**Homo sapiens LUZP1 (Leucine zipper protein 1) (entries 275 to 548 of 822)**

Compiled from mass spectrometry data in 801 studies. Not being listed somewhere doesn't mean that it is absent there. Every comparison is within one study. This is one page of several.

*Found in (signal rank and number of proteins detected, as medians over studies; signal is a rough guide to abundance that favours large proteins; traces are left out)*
• PC-3 cells  rank 2400 of 6600 (8 studies, middle half 1700 to 2800)
• LX-2 cells  rank 2500 of 7300 (2 studies, 2300 to 2600)
• head and neck squamous cell carcinoma tumor  rank 2800 of 9200 (1 study)
• QBI-293 cells  rank 2400 of 7000 (1 study)
• lung  rank 2100 of 5300 (6 studies, 1000 to 4000)
• OMM2.5 cells  rank 1700 of 3400 (1 study)
• HGEK-16 gingival keratinocytes (Homo sapiens with Aggregatibacter actinomycetemcomitans)  rank 1700 of 3300 (1 study)
• AsPC-1 cells  rank 2200 of 5300 (2 studies, 1700 to 2700)
• Caki-1 cells  rank 1700 of 3400 (1 study)
• PL-21 cells  rank 2300 of 5700 (1 study)
• iPSC-derived endothelial cells  rank 2500 of 6700 (1 study)
• VL-17A cells  rank 2400 of 6100 (1 study)
• HFF-1 cells  rank 2100 of 4700 (4 studies, 1100 to 2300)
• iPSC-derived retinal pigment epithelium  rank 2700 of 7600 (1 study)
• H1299 cells  rank 2600 of 7300 (3 studies, 2200 to 3000)
• T47D cells  rank 2400 of 5900 (3 studies, 1900 to 4000)
• A431/CCKBR cells  rank 1800 of 3500 (1 study)
• NCI-H23 cells  rank 2400 of 6100 (2 studies, 1800 to 3000)
• HMEC-1 cells  rank 1800 of 3300 (1 study)
• TEX cells  rank 2600 of 6800 (1 study)
• IGROV1 cells  rank 2200 of 5200 (1 study)
• WM-266-4 cells  rank 1500 of 2500 (1 study)
• colon cancer cells  rank 2400 of 6100 (1 study)
• ACHN cells  rank 1800 of 3400 (1 study)
• enteroids  rank 2500 of 6300 (1 study)
• breast  rank 2400 of 5900 (1 study)
• KG-1 cells  rank 2400 of 6000 (1 study)
• HL-60 cells  rank 2400 of 5600 (2 studies, 2100 to 2600)
• KURAMOCHI cells  rank 2200 of 5100 (1 study)
• skeletal muscle myotubes  rank 1800 of 3300 (1 study)
• kidney cortex  rank 2500 of 6200 (1 study)
• Kasumi-1 cells  rank 2100 of 4500 (3 studies, 1000 to 2400)
• low-grade serous ovarian carcinoma cell lines  rank 2400 of 5500 (1 study)
• K562 cells  rank 2700 of 7000 (15 studies, middle half 1800 to 3900)
• neural stem cells  rank 3000 of 8400 (2 studies, 2700 to 3300)
• NCI-H1975 cells  rank 2400 of 5500 (2 studies, 2100 to 2700)
• midbrain organoids  rank 2600 of 6300 (1 study)
• HGEK-16 gingival keratinocytes  rank 1800 of 3100 (1 study)
• RS4;11 cells  rank 2500 of 5800 (1 study)
• iPSC-derived cardiomyocytes  rank 2600 of 6200 (5 studies, 910 to 3900)
• HGEK-16 gingival keratinocytes (Homo sapiens with Aggregatibacter aphrophilus)  rank 1900 of 3300 (1 study)
• lung tumor  rank 2700 of 6600 (3 studies, 2000 to 2900)
• MFM223 and MDA-MB-231 cells  rank 2700 of 6900 (1 study)
• jejunal mucosa  rank 2600 of 6400 (1 study)
• intestinal organoid monolayers (Homo sapiens with microbial community)  rank 2600 of 6300 (1 study)
• A375R cells  rank 2500 of 5600 (1 study)
• synovial membrane  rank 2800 of 7000 (1 study)
• Caco-2 cells (Homo sapiens with Severe acute respiratory syndrome coronavirus 2)  rank 2400 of 5200 (3 studies, 1400 to 2800)
• urothelial tumor cells  rank 2000 of 3700 (1 study)
• U-87 MG cells  rank 3000 of 7900 (2 studies, 2100 to 3800)
• QH cells  rank 2000 of 3500 (1 study)
• naive pluripotent stem cells  rank 2200 of 4300 (1 study)
• SD-1 cells  rank 2500 of 5700 (1 study)
• DAOY cells  rank 2600 of 5900 (2 studies, 2300 to 2900)
• skeletal muscle  rank 2400 of 5100 (1 study)
• metastatic pancreatic ductal adenocarcinoma tumor  rank 2800 of 7000 (1 study)
• HGEK-16 gingival keratinocytes (Homo sapiens with Aggregatibacter aphrophilus with Aggregatibacter actinomycetemcomitans)  rank 1900 of 3300 (1 study)
• Huh7 cells  rank 2900 of 7500 (8 studies, middle half 1700 to 3500)
• colon  rank 2300 of 4800 (3 studies, 2300 to 3100)
• U251 cells  rank 2500 of 5400 (3 studies, 2100 to 2800)
• oral squamous cell carcinoma  rank 2300 of 4600 (1 study)
• colorectal tumor  rank 3000 of 8000 (2 studies, 2500 to 3600)
• HCT116 cells  rank 2600 of 6000 (22 studies, middle half 1900 to 3200)
• T-ALL cells  rank 3000 of 7500 (1 study)
• BT40 cells  rank 2300 of 4600 (1 study)
• H441 cells  rank 3000 of 7700 (2 studies, 2800 to 3200)
• cardiac fibroblasts  rank 1900 of 3200 (2 studies, 1600 to 2300)
• entorhinal cortex  rank 2400 of 4800 (1 study)
• iPSC-derived midbrain progenitor cells  rank 2800 of 6700 (1 study)
• MM6 cells  rank 2700 of 5900 (1 study)
• OMM2.3 cells  rank 2000 of 3300 (1 study)
• HEK293A cells  rank 2300 of 4400 (1 study)
• OCI-AML5 cells  rank 2700 of 5900 (1 study)
• esophagus  rank 2700 of 5800 (3 studies, 1600 to 3800)
• OCI-AML3 cells  rank 2300 of 4500 (2 studies, 1900 to 2800)
• mature monocyte-derived dendritic cells  rank 2100 of 3800 (1 study)
• PLB-985 cells  rank 2700 of 5900 (1 study)
• dorsolateral prefrontal cortex  rank 1900 of 2800 (1 study)
• HK-2 cells  rank 2400 of 4600 (2 studies, 2100 to 2700)
• cultured adipocytes  rank 2700 of 6000 (1 study)
• iPSC-derived neuronal cells  rank 3100 of 7600 (1 study)
• Caki-2 cells  rank 2000 of 3300 (1 study)
• urothelial tumoroids  rank 2200 of 3800 (1 study)
• sensorimotor cortex  rank 2000 of 3200 (1 study)
• HEK293 cells  rank 3000 of 7100 (30 studies, middle half 2000 to 3800)
• pluripotent stem cells  rank 2700 of 5600 (1 study)
• Patu-T cells  rank 1900 of 2800 (1 study)
• SK-MEL-239 cells  rank 2400 of 4700 (1 study)
• monocyte-derived mature dendritic cells  rank 2200 of 3900 (1 study)
• MEG-01 cells  rank 3000 of 7300 (2 studies, 2500 to 3600)
• HFF-1 cells (Homo sapiens with Monkeypox virus)  rank 2000 of 3000 (1 study)
• liver spheroids  rank 2800 of 5900 (1 study)
• MCF7 and T47D cells  rank 3100 of 7400 (1 study)
• brainstem organoids  rank 2000 of 3000 (1 study)
• Mono-Mac-6 cells  rank 2800 of 6000 (1 study)
• limbal epithelial stem cells  rank 2300 of 4100 (1 study)
• white matter  rank 2600 of 5200 (2 studies, 2300 to 2900)
• SK-BR-3 cells  rank 2700 of 5700 (2 studies, 1800 to 3700)
• Caco-2 cells  rank 3000 of 6800 (3 studies, 2400 to 3300)
• NCI-H2030 cells  rank 2800 of 5600 (2 studies, 2100 to 3400)
• CaOV3 cells  rank 2600 of 5000 (1 study)
• ML-2 cells  rank 2800 of 5800 (1 study)
• HEK293T cells  rank 3000 of 6700 (24 studies, middle half 2600 to 3600)
• HCT-15 cells  rank 2900 of 5900 (2 studies, 2600 to 3100)
• monocyte-derived mature dendritic cells (Homo sapiens with Human alphaherpesvirus 1)  rank 2300 of 3900 (1 study)
• iPSC-derived cardiomyocyte differentiation culture  rank 2500 of 4400 (1 study)
• HepG2 cells  rank 3100 of 6700 (17 studies, middle half 1700 to 3700)
• blastocyst  rank 2900 of 5800 (1 study)
• retinal pigment epithelium  rank 3200 of 7100 (1 study)
• spleen  rank 2100 of 3200 (1 study)
• THP-1 cells  rank 2900 of 6000 (7 studies, 2400 to 4100)
• LS1034 cells  rank 3400 of 7900 (1 study)
• hippocampus  rank 2500 of 4200 (3 studies, 2100 to 3200)
• SET-2 cells  rank 2900 of 5900 (1 study)
• choroid plexus organoids  rank 3000 of 6300 (1 study)
• pancreatic cancer cells  rank 3200 of 7000 (2 studies, 2200 to 4200)
• SH-SY5Y cells  rank 3300 of 7500 (12 studies, middle half 2400 to 3700)
• LP-1 cells  rank 3500 of 8100 (1 study)
• HSC-6 cells  rank 2200 of 3200 (1 study)
• TT cells  rank 3500 of 8100 (1 study)
• NB4 cells  rank 3000 of 6000 (1 study)
• 143B cells  rank 2600 of 4500 (1 study)
• THP-1 macrophages  rank 2900 of 5500 (5 studies, 2100 to 3200)
• ES-2 cells  rank 2700 of 4800 (1 study)
• Flp-In 293 cells  rank 3400 of 7700 (1 study)
• mammary epithelial and breast cancer cell lines  rank 2600 of 4300 (1 study)
• organotypic epidermis  rank 3200 of 6700 (1 study)
• A549-ACE2 cells (Homo sapiens with Severe acute respiratory syndrome coronavirus 2)  rank 2900 of 5700 (3 studies, 1300 to 3000)
• colon mucosa  rank 2500 of 4200 (1 study)
• right atrium  rank 2800 of 5200 (1 study)
• NLF cells  rank 2300 of 3600 (1 study)
• SW480 cells  rank 3300 of 6900 (7 studies, 1200 to 4300)
• OVCAR-3 cells  rank 3600 of 8700 (2 studies, 3600 to 3700)
• D283 Med cells  rank 3800 of 9600 (1 study)
• OPM-2 cells  rank 3500 of 8100 (1 study)
• kidney  rank 2900 of 5400 (2 studies, 2600 to 3200)
• cerebral cortex  rank 2900 of 5500 (4 studies, 1800 to 3500)
• pancreatic cancer cell lines  rank 2300 of 3500 (1 study)
• bone marrow mesenchymal progenitor cells  rank 2300 of 3500 (1 study)
• SK-MEL-2 cells  rank 3200 of 6600 (1 study)
• A549-ACE2 cells (Homo sapiens with Severe acute respiratory syndrome-related coronavirus)  rank 3000 of 5700 (1 study)
• neural progenitor cells  rank 3400 of 7500 (2 studies, 3400 to 3500)
• EOL-1 cells  rank 3000 of 5900 (1 study)
• induced neurons  rank 3500 of 7600 (3 studies, 3200 to 5300)
• prostate cancer organoids  rank 3400 of 7100 (1 study)
• anterior lens capsule  rank 3000 of 5500 (1 study)
• intestinal epithelial cell monolayers  rank 3000 of 5500 (1 study)
• SK-MEL-147 cells  rank 3600 of 8000 (1 study)
• DLD-1 cells  rank 2500 of 3800 (7 studies, 1000 to 3500)
• nasal mucosa  rank 2500 of 4000 (1 study)
• OCI-AML2 cells  rank 2900 of 5200 (2 studies, 2800 to 3000)
• KM12SM cells  rank 3300 of 6700 (1 study)
• A549-ACE2 cells  rank 3100 of 5700 (3 studies, 1500 to 3300)
• THP-1 cells (Homo sapiens with Semliki Forest virus)  rank 2900 of 4900 (1 study)
• Mast97 cells  rank 3800 of 8700 (1 study)
• HAP1 cells  rank 3500 of 7100 (9 studies, middle half 2300 to 3900)
• CA1 region of hippocampus  rank 3000 of 5300 (1 study)
• monocyte-derived mature dendritic cells (Homo sapiens with Human alphaherpesvirus 2)  rank 2600 of 3900 (1 study)
• substantia nigra  rank 3000 of 5200 (1 study)
• granulosa cells  rank 3100 of 5700 (1 study)
• OCI-Ly1 cells  rank 3700 of 7900 (1 study)
• PNT1A cells  rank 3000 of 5300 (1 study)
• HPAF-II cells  rank 2900 of 4900 (1 study)
• HEK293 Flp-In cells  rank 3800 of 8400 (1 study)
• cerebellum  rank 2500 of 3800 (1 study)
• HEL cells  rank 3100 of 5500 (1 study)
• Jurkat cells  rank 3500 of 7100 (10 studies, middle half 2700 to 3900)
• T cells  rank 3000 of 5300 (2 studies, 2900 to 3200)
• premotor cortex  rank 2500 of 3700 (1 study)
• MelJuSo cells  rank 3400 of 6700 (1 study)
• interventricular septum  rank 3200 of 5400 (1 study)
• A2780 cells  rank 3700 of 7300 (3 studies, 3200 to 3800)
• KCNR cells  rank 4000 of 8700 (1 study)
• iPSC-derived macrophages  rank 3600 of 7200 (2 studies, 3200 to 4100)
• melanoma  rank 3700 of 7400 (2 studies, 3600 to 3800)
• NIH:OVCAR-3 cells  rank 3000 of 4900 (1 study)
• ovarian tumor  rank 3600 of 6800 (2 studies, 2800 to 4400)
• myotubes  rank 3000 of 4800 (1 study)
• exocrine pancreas parenchyma  rank 3300 of 5900 (1 study)
• prostate cancer cells  rank 3700 of 7100 (3 studies, 1200 to 4800)
• MDA-MB-231-LM2 cells  rank 3300 of 5600 (1 study)
• MOLT-4 cells  rank 3400 of 6100 (1 study)
• MM.1S cells  rank 3700 of 7000 (3 studies, 3300 to 3700)
• perirhinal cortex  rank 3100 of 4900 (1 study)
• microglia  rank 3800 of 7200 (1 study)
• skin  rank 3100 of 4700 (2 studies, 2900 to 3200)
• monocyte-derived macrophages  rank 3400 of 5800 (5 studies, 2800 to 4500)
• proximal tubular epithelial cells  rank 3600 of 6400 (1 study)
• SW1463 cells  rank 4200 of 8600 (1 study)
• CD4+ T cells  rank 4000 of 7700 (2 studies, 3700 to 4300)
• NT2-D1 cells  rank 3200 of 4800 (1 study)
• mobilized peripheral blood CD34+ cells  rank 4200 of 8300 (1 study)
• KM12C cells  rank 3800 of 6800 (1 study)
• MV4-11 cells  rank 3900 of 7000 (4 studies, 3000 to 4500)
• OVSAHO cells  rank 3300 of 5000 (1 study)
• skin tumor  rank 3800 of 6500 (1 study)
• MOLM-13 cells  rank 4100 of 7600 (2 studies, 3300 to 4900)
• liver metastasis  rank 3900 of 7000 (1 study)
• MAST109 cells  rank 4400 of 8700 (1 study)
• SW620 cells  rank 3900 of 6800 (3 studies, 3000 to 4700)
• OV81.2 cells  rank 4000 of 7200 (1 study)
• CD8+ CAR-T cells  rank 3800 of 6400 (1 study)
• temporal cortex  rank 3500 of 5300 (1 study)
• T2 cells  rank 3300 of 4700 (1 study)
• Capan-2 cells  rank 3300 of 4900 (1 study)
• SK-N-BE(2) cells  rank 3900 of 6800 (2 studies, 2800 to 5100)
• peripheral blood mononuclear cells  rank 3800 of 6300 (1 study)
• MIA PaCa-2 cells  rank 4000 of 6900 (4 studies, 2600 to 5500)
• SIG-M5 cells  rank 3700 of 5800 (1 study)
• OE33 cells  rank 3600 of 5500 (1 study)
• myocardium  rank 3800 of 6000 (1 study)
• brain  rank 3900 of 6300 (1 study)
• leukemic stem/progenitor cells  rank 4400 of 7800 (1 study)
• iPSC-derived neural cells  rank 4600 of 8300 (1 study)
• skin organoid epidermis  rank 4300 of 7100 (1 study)
• LNCaP AI cells  rank 4200 of 6700 (1 study)
• NB1 cells  rank 4600 of 8300 (2 studies, 3400 to 5800)
• lymphoma cell lines  rank 4900 of 9100 (1 study)
• cardiac organoids  rank 4200 of 6600 (1 study)
• cerebral organoids  rank 4400 of 6800 (4 studies, 1500 to 5200)
• articular chondrocytes  rank 4500 of 7200 (1 study)
• BT-474 cells  rank 4100 of 5800 (4 studies, 2300 to 5000)
• Merkel cell carcinoma xenograft tumor (Homo sapiens with Mus musculus)  rank 5600 of 11000 (1 study)
• thoracic aorta  rank 4400 of 6800 (1 study)
• PEO1 cells  rank 4300 of 6300 (1 study)
• IMR-90 cells  rank 4700 of 7500 (1 study)
• OV231 cells  rank 4700 of 7200 (1 study)
• VCaP cells  rank 4800 of 7100 (1 study)
• GSC456 glioblastoma stem cells  rank 4800 of 7000 (1 study)
• HMy2.C1R cells  rank 5200 of 7700 (1 study)
• iPSC-derived dopaminergic neurons  rank 5600 of 8800 (1 study)
• medulloblastoma  rank 5700 of 8200 (1 study)
• medulloblastoma tumor  rank 5700 of 8300 (1 study)

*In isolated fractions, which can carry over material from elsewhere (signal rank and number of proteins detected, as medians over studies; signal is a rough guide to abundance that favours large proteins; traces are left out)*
• fibroblasts, organelles (Homo sapiens with Murine respirovirus)  rank 280 of 6700 (1 study)
• fibroblasts, organelles  rank 330 of 6700 (1 study)
• fibroblasts, nucleus  rank 350 of 6600 (1 study)
• fibroblasts, nucleus (Homo sapiens with Murine respirovirus)  rank 410 of 6600 (1 study)
• Huh7 cells, nucleus  rank 360 of 4200 (1 study)
• U2OS cells, microtubule-enriched residue  rank 380 of 2800 (1 study)
• T47D cells, mitochondria  rank 340 of 2100 (1 study)
• MDA-MB-231 cells, mitochondria  rank 380 of 2100 (1 study)
• keratinocytes, integrin adhesion complexes  rank 330 of 1500 (1 study)
• HEK293 cells, chromatin  rank 730 of 4500 (1 study)
• iPSC-derived cardiac fibroblast matrix, decellularized extracellular matrix  rank 850 of 5700 (1 study)
• HCT116 cells, nucleus  rank 570 of 2300 (1 study)
• HAP1 cells, nucleus  rank 590 of 2400 (1 study)
• AC16 cells, extracellular vesicles  rank 540 of 2000 (1 study)
• MCF-12F cells, mitochondria  rank 590 of 2100 (1 study)
• RPE1 cells, chromatin  rank 880 of 4600 (1 study)
• glioblastoma cells, mitochondria-associated membranes  rank 1100 of 7500 (1 study)
• virions (Zaire ebolavirus with Homo sapiens)  rank 800 of 3300 (1 study)
• fibroblasts, cytosol  rank 1100 of 6100 (1 study)
• fibroblasts, cytosol (Homo sapiens with Murine respirovirus)  rank 1100 of 5900 (1 study)
• Jurkat cells, extracellular vesicles  rank 1000 of 4600 (1 study)
• foreskin fibroblasts, cytoplasm  rank 1200 of 5900 (1 study)
• K562 cells, lysosomes  rank 1100 of 3700 (1 study)
• Huh7 cells, cytoplasm  rank 1400 of 5700 (1 study)
• K562 cells, NP-40-soluble fraction  rank 1500 of 5400 (1 study)
• A549 cells, early endosomes (Homo sapiens with Influenza A virus)  rank 2100 of 7400 (1 study)
• engineered vascular tissue, ECM-enriched extract (guanidine)  rank 2300 of 7800 (1 study)

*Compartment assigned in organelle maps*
• nucleus  U2OS cells, NCI-H1568 cells, NCI-H1975 cells, NCI-H2009 cells, NCI-H727 cells, SGBS preadipocytes
• nucleosol  HCC827 cells, MCF7 cells, NCI-H322 cells

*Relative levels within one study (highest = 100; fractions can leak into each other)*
• HCC1954 cells 100, HCC1937 cells 94, HCC70 cells 91, BT-549 cells 85, down to LCC2 cells 43
• SUM149PT cells 100, MDA-MB-157 cells 81, BT-20 cells 74, HCC1143 cells 63, down to HCC1419 cells 37
• MDA-MB-468 cells 100, MDA-MB-231 cells 84, HCC1937 cells 79, BT-549 cells 66, down to HCC2157 cells 39
• hepatic stellate cells 100, liver sinusoidal endothelial cells 83, Kupffer cells 16, hepatocytes 1
• UT-7 cells 100, HEL92.1.7 cells 96, KG-1a cells 84, SKM-1 cells 78, down to HL-60 cells 11
• RPMI-7951 cells 100, G-361 cells 72, SK-MEL-1 cells 69, A375 cells 62, down to SH-4 cells 41
• SU.86.86 cells 100, KYSE-270 cells 97, TT cells 14, COR-L24 cells 1
• fractions of trophectoderm stem cells: whole 100, nanovesicles 35
• CAL-33 cells 100, SK-N-AS cells 59, HEK293T cells 35, Jurkat cells 25
• white adipose tissue 100, stromal vascular fraction 81, adipocytes 36
• RPE1 cells 100, U2OS cells 74, HCT116 cells 46, HEK293T cells 34
• SNU-387 cells 100, SNU-182 cells 95, HuH-6 cells 94, PH5CH hepatocytes 55, down to HuH-1 cells 28